Danio rerio cyp3a65 (Cytochrome P450, family 3, subfamily A, polypeptide 65)

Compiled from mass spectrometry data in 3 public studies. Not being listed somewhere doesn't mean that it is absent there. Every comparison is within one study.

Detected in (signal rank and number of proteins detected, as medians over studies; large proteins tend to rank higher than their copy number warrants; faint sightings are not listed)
gastrointestinal tract | rank 480 of 1700 (1 study)
liver | rank 980 of 5200 (1 study)
larva | rank 3600 of 6000 (1 study)

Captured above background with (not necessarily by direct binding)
BONCAT (DBCO-agarose click) pull-downs from whole zebrafish larvae; AHA-labeled (4 mM, 48 h) vs unlabeled control: quantified only in AHA 48 h (n=3)
BONCAT (DBCO-agarose click) pull-downs from whole zebrafish larvae; AHA-labeled (12 h, day) vs unlabeled control: quantified only in AHA day (n=3)
BONCAT (DBCO-agarose click) pull-downs from whole zebrafish larvae; AHA-labeled (12 h, night) vs unlabeled control: quantified only in AHA night (n=3)